## Macaca mulatta PGM2 – Phosphoglucomutase-2

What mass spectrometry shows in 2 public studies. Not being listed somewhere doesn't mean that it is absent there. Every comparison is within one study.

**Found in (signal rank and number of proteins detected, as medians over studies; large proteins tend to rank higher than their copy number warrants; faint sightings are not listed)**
• seminal plasma [rank 410 of 1600 (1 study)]

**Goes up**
• gestation day 110 vs day 85 — albumin-depleted amniotic fluid from pregnant rhesus macaques — 1.5× (n=7)
• gestation day 135 vs day 85 — albumin-depleted amniotic fluid from pregnant rhesus macaques — 1.4× (n=7)